Protein abundance in mouse splenic CD8+ T cells (1 to 416 of 3333)

CD8+ T cells were isolated from the spleens of adult mice and analysed by label-free proteomics. They served as the non-tumor comparison in a study of how the solid tumor environment reshapes T-cell lipid metabolism. That study focuses on acetyl-CoA carboxylase, which makes malonyl-CoA for fatty acid synthesis and thereby blocks mitochondrial fatty acid oxidation.

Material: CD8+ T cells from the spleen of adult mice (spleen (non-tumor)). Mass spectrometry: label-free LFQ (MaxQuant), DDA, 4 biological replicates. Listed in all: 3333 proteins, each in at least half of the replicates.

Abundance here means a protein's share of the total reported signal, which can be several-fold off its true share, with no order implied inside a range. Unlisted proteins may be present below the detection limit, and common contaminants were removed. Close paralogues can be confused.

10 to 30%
Actin, cytoplasmic 2 (Actg1).

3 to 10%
Histone H2B type 1-C/E/G (H2bc4/H2bc18/H2bc9/…).

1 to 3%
Cofilin-1 (Cfl1); Coronin-1A (Coro1a); Glyceraldehyde-3-phosphate dehydrogenase (Gapdh); Histone H2A type 1-P (Hist1h2ap/Hist1h2ao/Hist1h2an/…); Heat shock protein HSP 90-beta (Hsp90ab1); Plastin-2 (Lcp1); Peptidyl-prolyl cis-trans isomerase A (Ppia).

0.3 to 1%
Alpha-actinin-1 (Actn1); Annexin A6 (Anxa6); Rho GDP-dissociation inhibitor 1 (Arhgdia); Rho GDP-dissociation inhibitor 2 (Arhgdib); ATP synthase F(1) complex subunit alpha, mitochondrial (Atp5f1a); ATP synthase F(1) complex catalytic subunit beta, mitochondrial (Atp5f1b); Calmodulin-3 (Calm3/Calm2/Calm1); Adenylyl cyclase-associated protein 1 (Cap1); Coactosin-like protein (Cotl1); Elongation factor 1-alpha 1 (Eef1a1); Elongation factor 2 (Eef2); Alpha-enolase (Eno1); Filamin-A (Flna); Histone H4 (H4c1); High mobility group protein B1 (Hmgb1); Heterogeneous nuclear ribonucleoproteins A2/B1 (Hnrnpa2b1); Heterogeneous nuclear ribonucleoprotein A3 (Hnrnpa3); Heterogeneous nuclear ribonucleoprotein F (Hnrnpf); Heat shock cognate 71 kDa protein (Hspa8); L-lactate dehydrogenase A chain (Ldha); Lamin-B1 (Lmnb1); Malate dehydrogenase, cytoplasmic (Mdh1); Moesin (Msn); Myosin-9 (Myh9); Nucleoside diphosphate kinase B (Nme2); Profilin-1 (Pfn1).
Pyruvate kinase PKM (Pkm); Proteasome activator complex subunit 1 (Psme1); Deoxynucleoside triphosphate triphosphohydrolase SAMHD1 (Samhd1); Transgelin-2 (Tagln2); Transketolase (Tkt); Thymosin beta-4 (Tmsb4x); Tubulin alpha-1A chain (Tuba1a/Tuba3a); Tubulin beta-4B chain (Tubb4b/Tubb4a); Vimentin (Vim); 14-3-3 protein zeta/delta (Ywhaz).

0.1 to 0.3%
Aconitate hydratase, mitochondrial (Aco2); Alpha-actinin-4 (Actn4); Actin-related protein 2 (Actr2); Actin-related protein 3 (Actr3); Adenosylhomocysteinase (Ahcy); Aldo-keto reductase family 1 member B1 (Akr1b1); Fructose-bisphosphate aldolase A (Aldoa); Acidic leucine-rich nuclear phosphoprotein 32 family member A (Anp32a); DNA repair nuclease/redox regulator APEX1 (Apex1); Actin-related protein 2/3 complex subunit 1B (Arpc1b); Actin-related protein 2/3 complex subunit 2 (Arpc2); Actin-related protein 2/3 complex subunit 4 (Arpc4); Bifunctional purine biosynthesis protein ATIC (Atic); F-actin-capping protein subunit alpha-1 (Capza1); F-actin-capping protein subunit beta (Capzb); Chromobox protein homolog 3 (Cbx3); T-complex protein 1 subunit beta (Cct2); T-complex protein 1 subunit gamma (Cct3); T-complex protein 1 subunit delta (Cct4); T-complex protein 1 subunit epsilon (Cct5).
T-complex protein 1 subunit theta (Cct8); Chloride intracellular channel protein 1 (Clic1); Clathrin heavy chain 1 (Cltc); Calponin-2 (Cnn2); Cysteine-rich protein 1 (Crip1); Exportin-2 (Cse1l); Aspartate--tRNA ligase, cytoplasmic (Dars1); Spliceosome RNA helicase Ddx39b (Ddx39b); ATP-dependent RNA helicase A (Dhx9); Dihydropyrimidinase-related protein 2 (Dpysl2); Elongation factor 1-gamma (Eef1g); Eukaryotic initiation factor 4A-I (Eif4a1); Eukaryotic translation initiation factor 5A-1 (Eif5a); Rab GDP dissociation inhibitor beta (Gdi2); GTPase IMAP family member 4 (Gimap4); Aspartate aminotransferase, mitochondrial (Got2); Glucose-6-phosphate isomerase (Gpi); Glutathione S-transferase P 1 (Gstp1/Gstp2); Histone H1.2 (H1-2); High mobility group protein B2 (Hmgb2).
Heterogeneous nuclear ribonucleoprotein D0 (Hnrnpd); Heterogeneous nuclear ribonucleoprotein K (Hnrnpk); Heterogeneous nuclear ribonucleoprotein L (Hnrnpl); Heterogeneous nuclear ribonucleoprotein M (Hnrnpm); Heterogeneous nuclear ribonucleoprotein U (Hnrnpu); Heat shock protein HSP 90-alpha (Hsp90aa1); Heat shock 70 kDa protein 4 (Hspa4); 60 kDa heat shock protein, mitochondrial (Hspd1); GTP-binding protein (Ifi47); Pro-interleukin-16 (Il16); Galectin-1 (Lgals1); Lymphocyte-specific protein 1 (Lsp1); Leukotriene A-4 hydrolase (Lta4h); Malate dehydrogenase, mitochondrial (Mdh2); Macrophage migration inhibitory factor (Mif); Myosin regulatory light chain 12B (Myl12b); Myosin light polypeptide 6 (Myl6); Nucleolin (Ncl); Non-POU domain-containing octamer-binding protein (Nono); Nucleophosmin (Npm1).
Parkinson disease protein 7 homolog (Park7); Poly(rC)-binding protein 1 (Pcbp1); Programmed cell death 6-interacting protein (Pdcd6ip); Protein disulfide-isomerase A3 (Pdia3); Phosphatidylethanolamine-binding protein 1 (Pebp1); Phosphoglycerate kinase 1 (Pgk1); Plectin (Plec); Serine/threonine-protein phosphatase PP1-alpha catalytic subunit (Ppp1ca); Peroxiredoxin-1 (Prdx1); Peroxiredoxin-6 (Prdx6); Proteasome subunit alpha type-5 (Psma5); Proteasome activator complex subunit 2 (Psme2); Polypyrimidine tract-binding protein 1 (Ptbp1); Receptor-type tyrosine-protein phosphatase C (Ptprc); Small ribosomal subunit protein RACK1 (Rack1); GTP-binding nuclear protein Ran (Ran); Protein RCC2 (Rcc2); Large ribosomal subunit protein uL4 (Rpl4); Large ribosomal subunit protein uL10 (Rplp0); Large ribosomal subunit protein P2 (Rplp2).
Small ribosomal subunit protein eS12 (Rps12); Ubiquitin-ribosomal protein eS31 fusion protein (Rps27a/Uba52/Ubb/…); Small ribosomal subunit protein eS8 (Rps8); Small ribosomal subunit protein uS2 (Rpsa); Septin-1 (Septin1); Protein SET (Set); SH3 domain-binding glutamic acid-rich-like protein 3 (Sh3bgrl3); ADP/ATP translocase 2 (Slc25a5); U5 small nuclear ribonucleoprotein 200 kDa helicase (Snrnp200); NHP2-like protein 1 (Snu13); Spectrin beta chain, non-erythrocytic 1 (Sptbn1); Signal transducer and activator of transcription 1 (Stat1); Stress-induced-phosphoprotein 1 (Stip1); Activated RNA polymerase II transcriptional coactivator p15 (Sub1); Transaldolase (Taldo1); T-complex protein 1 subunit alpha (Tcp1); Thy-1 membrane glycoprotein (Thy1); Talin-1 (Tln1); Triosephosphate isomerase (Tpi1); Tropomyosin beta chain (Tpm2).
Transcription intermediary factor 1-beta (Trim28); Tubulin alpha-4A chain (Tuba4a); Ubiquitin-like modifier-activating enzyme 1 (Uba1); Transitional endoplasmic reticulum ATPase (Vcp); WD repeat-containing protein 1 (Wdr1); 14-3-3 protein epsilon (Ywhae).

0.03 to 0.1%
Costars family protein ABRACL (Abracl); 3-ketoacyl-CoA thiolase, mitochondrial (Acaa2); Acetyl-CoA acetyltransferase, mitochondrial (Acat1); Apoptotic chromatin condensation inducer in the nucleus (Acin1); Beta-actin-like protein 2 (Actbl2); Alpha-adducin (Add1); Alcohol dehydrogenase class-3 (Adh5); Adenylosuccinate lyase (Adsl); AHNAK nucleoprotein (Ahnak); Albumin (Alb); 4-trimethylaminobutyraldehyde dehydrogenase (Aldh9a1); Acidic leucine-rich nuclear phosphoprotein 32 family member B (Anp32b); Annexin A11 (Anxa11); Annexin A2 (Anxa2); Annexin A5 (Anxa5); AP-1 complex subunit beta-1 (Ap1b1); ADP-ribosylation factor 1 (Arf1/Arf3); Rho GTPase-activating protein 45 (Arhgap45); Rho guanine nucleotide exchange factor 1 (Arhgef1); Actin-related protein 2/3 complex subunit 3 (Arpc3); Actin-related protein 2/3 complex subunit 5 (Arpc5); Argininosuccinate synthase (Ass1); Sodium/potassium-transporting ATPase subunit alpha-1 (Atp1a1); ATP synthase peripheral stalk subunit d, mitochondrial (Atp5pd); ATP synthase peripheral stalk subunit F6, mitochondrial (Atp5pf); Barrier-to-autointegration factor (Banf1).
Bridging integrator 2 (Bin2); Mitotic checkpoint protein BUB3 (Bub3); Multifunctional protein CAD (Cad); Calreticulin (Calr); Cullin-associated NEDD8-dissociated protein 1 (Cand1); Calpain-1 catalytic subunit (Capn1); F-actin-capping protein subunit alpha-2 (Capza2); Carbonyl reductase [NADPH] 1 (Cbr1); T-complex protein 1 subunit zeta (Cct6a); T-complex protein 1 subunit eta (Cct7); UMP-CMP kinase (Cmpk1); Cytosolic non-specific dipeptidase (Cndp2); Coatomer subunit beta (Copb1); Coatomer subunit beta' (Copb2); Coronin-7 (Coro7); Cytochrome c oxidase subunit 5A, mitochondrial (Cox5a); Cytochrome c oxidase subunit 6B1 (Cox6b1); Citrate synthase, mitochondrial (Cs); Tyrosine-protein kinase CSK (Csk); Cystatin-B (Cstb); Cathepsin D (Ctsd); CYFIP-related Rac1 interactor B (Cyrib); DAZ-associated protein 1 (Dazap1); Drebrin-like protein (Dbnl); m7GpppX diphosphatase (Dcps); DNA damage-binding protein 1 (Ddb1).
D-dopachrome decarboxylase (Ddt); ATP-dependent RNA helicase DDX1 (Ddx1); Probable ATP-dependent RNA helicase DDX17 (Ddx17); Probable ATP-dependent RNA helicase DDX46 (Ddx46); Probable ATP-dependent RNA helicase DDX5 (Ddx5); Protein DEK (Dek); ATP-dependent RNA helicase DHX15 (Dhx15); Dynamin-2 (Dnm2); Dedicator of cytokinesis protein 2 (Dock2); Dipeptidyl peptidase 3 (Dpp3); Dynein light chain 1, cytoplasmic (Dynll1); Elongation factor 1-beta (Eef1b); Elongation factor 1-delta (Eef1d); 116 kDa U5 small nuclear ribonucleoprotein component (Eftud2); Eukaryotic translation initiation factor 2 subunit 1 (Eif2s1); Eukaryotic translation initiation factor 2 subunit 3, X-linked (Eif2s3x/Eif2s3y); Eukaryotic translation initiation factor 3 subunit A (Eif3a); Eukaryotic translation initiation factor 3 subunit B (Eif3b); Eukaryotic translation initiation factor 3 subunit C (Eif3c); Eukaryotic initiation factor 4A-III (Eif4a3); ELAV-like protein 1 (Elavl1); Engulfment and cell motility protein 1 (Elmo1); Bifunctional glutamate/proline--tRNA ligase (Eprs1); S-formylglutathione hydrolase (Esd); Electron transfer flavoprotein subunit alpha, mitochondrial (Etfa); Ena/VASP-like protein (Evl).
Ezrin (Ezr); Fatty acid synthase (Fasn); rRNA 2'-O-methyltransferase fibrillarin (Fbl); Peptidyl-prolyl cis-trans isomerase FKBP4 (Fkbp4); Filamin-B (Flnb); Formin-like protein 1 (Fmnl1); Far upstream element-binding protein 1 (Fubp1); Neutral alpha-glucosidase AB (Ganab); Trifunctional purine biosynthetic protein adenosine-3 (Gart); Glutamate dehydrogenase 1, mitochondrial (Glud1); Glia maturation factor gamma (Gmfg); Guanine nucleotide-binding protein G(i) subunit alpha-2 (Gnai2); Guanine nucleotide-binding protein G(I)/G(S)/G(T) subunit beta-2 (Gnb2); Glutathione peroxidase 1 (Gpx1); GRB2-related adaptor protein 2 (Grap2); Growth factor receptor-bound protein 2 (Grb2); Glutathione reductase, mitochondrial (Gsr); H-2 class I histocompatibility antigen, D-B alpha chain (H2-D1/H2-L); Histone H3.1 (H3c1); Hematopoietic lineage cell-specific protein (Hcls1); Histone deacetylase 1 (Hdac1); Hepatoma-derived growth factor (Hdgf); Adenosine 5'-monophosphoramidase HINT1 (Hint1); Heterogeneous nuclear ribonucleoprotein A0 (Hnrnpa0); Heterogeneous nuclear ribonucleoprotein A1 (Hnrnpa1); Heterogeneous nuclear ribonucleoprotein A/B (Hnrnpab).
Heterogeneous nuclear ribonucleoproteins C1/C2 (Hnrnpc); Heterogeneous nuclear ribonucleoprotein H (Hnrnph1); Heterogeneous nuclear ribonucleoprotein U-like protein 2 (Hnrnpul2); Hypoxanthine-guanine phosphoribosyltransferase (Hprt1); 3-hydroxyacyl-CoA dehydrogenase type-2 (Hsd17b10); Endoplasmin (Hsp90b1); Endoplasmic reticulum chaperone BiP (Hspa5); Stress-70 protein, mitochondrial (Hspa9); 10 kDa heat shock protein, mitochondrial (Hspe1); Heat shock protein 105 kDa (Hsph1); Isocitrate dehydrogenase [NADP], mitochondrial (Idh2); Isocitrate dehydrogenase [NAD] subunit alpha, mitochondrial (Idh3a); Inositol monophosphatase 1 (Impa1); Lysine--tRNA ligase (Kars1); Kelch repeat and BTB domain-containing protein 11 (Kbtbd11); Far upstream element-binding protein 2 (Khsrp); Importin subunit beta-1 (Kpnb1); LIM and SH3 domain protein 1 (Lasp1); Proto-oncogene tyrosine-protein kinase LCK (Lck); LIM domain-containing protein 2 (Limd2); Lamin-B2 (Lmnb2); Core histone macro-H2A.1 (Macroh2a1); Matrin-3 (Matr3); DNA replication licensing factor MCM3 (Mcm3); DNA replication licensing factor MCM6 (Mcm6); NAD-dependent malic enzyme, mitochondrial (Me2).
Methylthioribose-1-phosphate isomerase (Mri1); S-methyl-5'-thioadenosine phosphorylase (Mtap); C-1-tetrahydrofolate synthase, cytoplasmic (Mthfd1); Monofunctional C1-tetrahydrofolate synthase, mitochondrial (Mthfd1l); Unconventional myosin-Ig (Myo1g); Nascent polypeptide-associated complex subunit alpha (Naca); N-acetylneuraminate-9-phosphate synthase (Nans); Nucleosome assembly protein 1-like 4 (Nap1l4); Na(+)/H(+) exchange regulatory cofactor NHE-RF1 (Nherf1); 5'(3')-deoxyribonucleotidase, cytosolic type (Nt5c); 2-oxoglutarate dehydrogenase complex component E1 (Ogdh); Osteoclast-stimulating factor 1 (Ostf1); Ubiquitin thioesterase OTUB1 (Otub1); Protein disulfide-isomerase (P4hb); Proliferation-associated protein 2G4 (Pa2g4); Polyadenylate-binding protein 1 (Pabpc1); Serine/threonine-protein kinase PAK 2 (Pak2); Programmed cell death protein 4 (Pdcd4); PDZ and LIM domain protein 1 (Pdlim1); Phosphoribosylformylglycinamidine synthase (Pfas); Phosphoglycerate mutase 1 (Pgam1); 6-phosphogluconate dehydrogenase, decarboxylating (Pgd); Phosphopentomutase (Pgm2); Prohibitin 1 (Phb1); D-3-phosphoglycerate dehydrogenase (Phgdh); Phosphatidylinositol transfer protein alpha isoform (Pitpna).
Protein PML (Pml); Inorganic pyrophosphatase (Ppa1); Peptidyl-prolyl cis-trans isomerase B (Ppib); Serine/threonine-protein phosphatase 2A catalytic subunit beta isoform (Ppp2cb); Serine/threonine-protein phosphatase 2A 65 kDa regulatory subunit A alpha isoform (Ppp2r1a); Peroxiredoxin-2 (Prdx2); Thioredoxin-dependent peroxide reductase, mitochondrial (Prdx3); Peroxiredoxin-5, mitochondrial (Prdx5); cAMP-dependent protein kinase type I-alpha regulatory subunit (Prkar1a); Protein arginine N-methyltransferase 1 (Prmt1); Pre-mRNA-processing factor 19 (Prpf19); Ribose-phosphate pyrophosphokinase 2 (Prps2); Proteasome subunit alpha type-1 (Psma1); Proteasome subunit alpha type-2 (Psma2); Proteasome subunit alpha type-3 (Psma3); Proteasome subunit alpha type-4 (Psma4); Proteasome subunit alpha type-6 (Psma6); Proteasome subunit alpha type-7 (Psma7); Proteasome subunit beta type-1 (Psmb1); Proteasome subunit beta type-3 (Psmb3); Proteasome subunit beta type-8 (Psmb8); 26S proteasome non-ATPase regulatory subunit 11 (Psmd11); 26S proteasome non-ATPase regulatory subunit 13 (Psmd13); 26S proteasome non-ATPase regulatory subunit 2 (Psmd2); Prostaglandin E synthase 3 (Ptges3); Prothymosin alpha (Ptma).
Tyrosine-protein phosphatase non-receptor type 6 (Ptpn6); Poly(U)-binding-splicing factor PUF60 (Puf60); Apoptosis-associated speck-like protein containing a CARD (Pycard); Glycogen phosphorylase, brain form (Pygb); Ras-related C3 botulinum toxin substrate 2 (Rac2); Ran-specific GTPase-activating protein (Ranbp1); Histone-binding protein RBBP4 (Rbbp4); Histone-binding protein RBBP7 (Rbbp7); RNA-binding protein 3 (Rbm3); E3 ubiquitin-protein ligase RNF213 (Rnf213); Large ribosomal subunit protein uL11 (Rpl12); Large ribosomal subunit protein eL13 (Rpl13); Large ribosomal subunit protein eL15 (Rpl15); Large ribosomal subunit protein eL27 (Rpl27); Large ribosomal subunit protein uL15 (Rpl27a); Large ribosomal subunit protein uL3 (Rpl3); Large ribosomal subunit protein uL18 (Rpl5); Large ribosomal subunit protein eL6 (Rpl6); Large ribosomal subunit protein P1 (Rplp1); Small ribosomal subunit protein eS28 (Rps28); Small ribosomal subunit protein uS3 (Rps3); Small ribosomal subunit protein eS4 (Rps4x); RNA-splicing ligase RtcB homolog (Rtcb); RuvB-like 1 (Ruvbl1); RuvB-like 2 (Ruvbl2); Serine--tRNA ligase, cytoplasmic (Sars1).
Succinate dehydrogenase [ubiquinone] flavoprotein subunit, mitochondrial (Sdha); Septin-11 (Septin11); Septin-6 (Septin6); Septin-7 (Septin7); Septin-9 (Septin9); Splicing factor 1 (Sf1); Splicing factor 3A subunit 1 (Sf3a1); Splicing factor 3A subunit 3 (Sf3a3); Splicing factor 3B subunit 2 (Sf3b2); Splicing factor 3B subunit 3 (Sf3b3); Splicing factor, proline- and glutamine-rich (Sfpq); SH3 domain-containing kinase-binding protein 1 (Sh3kbp1); Serine hydroxymethyltransferase, mitochondrial (Shmt2); SWI/SNF complex subunit SMARCC2 (Smarcc2); U5 small nuclear ribonucleoprotein 40 kDa protein (Snrnp40); Small nuclear ribonucleoprotein-associated protein B (Snrpb/Snrpn); Nuclear autoantigen Sp-100 (Sp100); Sorcin (Sri); Serine/arginine repetitive matrix protein 2 (Srrm2); Serrate RNA effector molecule homolog (Srrt); Serine/arginine-rich splicing factor 1 (Srsf1); Serine/arginine-rich splicing factor 2 (Srsf2); Serine/arginine-rich splicing factor 3 (Srsf3); Serine/arginine-rich splicing factor 7 (Srsf7); FACT complex subunit SSRP1 (Ssrp1); Hsc70-interacting protein (St13).
Serine/threonine-protein kinase 4 (Stk4); FACT complex subunit SPT16 (Supt16h); Transcription elongation factor SPT5 (Supt5h); TAR DNA-binding protein 43 (Tardbp); Treacle protein (Tcof1); T-cell-specific guanine nucleotide triphosphate-binding protein 1 (Tgtp1/Tgtp2); Tropomyosin alpha-4 chain (Tpm4); Nucleoprotein TPR (Tpr); Translationally-controlled tumor protein (Tpt1); Tubulin beta-5 chain (Tubb5); Elongation factor Tu, mitochondrial (Tufm); Twinfilin-2 (Twf2); Thioredoxin (Txn); Splicing factor U2AF 35 kDa subunit (U2af1); Splicing factor U2AF 65 kDa subunit (U2af2); SUMO-activating enzyme subunit 2 (Uba2); SUMO-conjugating enzyme UBC9 (Ube2i); Ubiquitin-conjugating enzyme E2 N (Ube2n); UDP-glucose:glycoprotein glucosyltransferase 1 (Uggt1); Cytochrome b-c1 complex subunit 1, mitochondrial (Uqcrc1); Cytochrome b-c1 complex subunit 2, mitochondrial (Uqcrc2); Ubiquitin carboxyl-terminal hydrolase 5 (Usp5); Vasodilator-stimulated phosphoprotein (Vasp); Deubiquitinating protein VCPIP1 (Vcpip1); Exportin-1 (Xpo1); 14-3-3 protein beta/alpha (Ywhab).
14-3-3 protein gamma (Ywhag); 14-3-3 protein eta (Ywhah); 14-3-3 protein theta (Ywhaq); Tyrosine-protein kinase ZAP-70 (Zap70); Zyxin (Zyx).

Cytoplasmic actin, histones and GAPDH are among the most abundant proteins, and other glycolytic enzymes such as enolase, LDHA and pyruvate kinase also rank high. Leukocyte-restricted proteins, including plastin-2 (Lcp1), coronin-1A and Rho GDP-dissociation inhibitor 2, are also among the most abundant, as expected for lymphocytes. Values are each protein's share of the total protein signal, not absolute amounts. The cells may have been handled or cultured ex vivo before lysis, so the profile need not match freshly isolated resting T cells.